Mannan-binding lectin serine protease 2 (MASP2) in Macaca mulatta [F6SW75]

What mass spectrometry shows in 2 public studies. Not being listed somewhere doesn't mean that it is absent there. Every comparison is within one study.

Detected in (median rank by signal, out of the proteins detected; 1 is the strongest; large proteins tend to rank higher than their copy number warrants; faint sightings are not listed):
femoral artery — no. 1800 of 3500 (1 study)
skin of back — no. 2300 of 5300 (1 study)
lung — no. 2600 of 6200 (1 study)
uterus — no. 2400 of 4800 (1 study)
fallopian tube — no. 2900 of 6400 (1 study)
facial skin — no. 2200 of 3400 (1 study)
stomach — no. 3900 of 6600 (1 study)
thyroid gland — no. 3500 of 5000 (1 study)
cecum — no. 4000 of 6500 (1 study)

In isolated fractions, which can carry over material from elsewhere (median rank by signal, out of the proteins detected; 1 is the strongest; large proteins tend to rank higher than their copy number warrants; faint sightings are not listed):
blood plasma, depleted of abundant proteins — no. 59 of 300 (1 study)